== RBBP4 RB binding protein 4, chromatin remodeling factor in Equus caballus ==

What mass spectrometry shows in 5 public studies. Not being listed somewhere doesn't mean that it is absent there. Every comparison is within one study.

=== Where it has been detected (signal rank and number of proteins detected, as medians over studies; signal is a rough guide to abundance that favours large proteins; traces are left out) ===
• superficial digital flexor tendon	#780 of 4600 (1 study)
• myofibroblasts	#680 of 3200 (1 study)
• endometrium	#550 of 2000 (1 study)
• common digital extensor tendon	#760 of 3800 (1 study)
• deep digital flexor tendon	#900 of 3900 (1 study)
• articular cartilage	#990 of 3000 (1 study)
• right atrium	#2500 of 4800 (1 study)
• right ventricle	#2600 of 4600 (1 study)
• left ventricle	#2700 of 4500 (1 study)
• left atrium	#2900 of 4500 (1 study)